Equus caballus PSMB7 (Proteasome subunit beta)

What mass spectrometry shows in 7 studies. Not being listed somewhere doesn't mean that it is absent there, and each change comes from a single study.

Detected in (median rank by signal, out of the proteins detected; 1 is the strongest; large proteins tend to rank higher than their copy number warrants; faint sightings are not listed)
• right atrium | rank 950 of 3900 (2 studies, 920 to 980)
• articular cartilage | rank 930 of 3000 (1 study)
• yolk sac fluid | rank 450 of 660 (1 study)
• right ventricle | rank 1200 of 4600 (1 study)
• left atrium | rank 1100 of 3800 (2 studies, 1100 to 1200)
• left ventricle | rank 1100 of 3600 (2 studies, 1000 to 1200)
• endometrium | rank 1000 of 2000 (1 study)
• myofibroblasts | rank 1400 of 3200 (1 study)
• superficial digital flexor tendon | rank 1700 of 4600 (1 study)
• common digital extensor tendon | rank 1700 of 3800 (1 study)
• deep digital flexor tendon | rank 1800 of 3900 (1 study)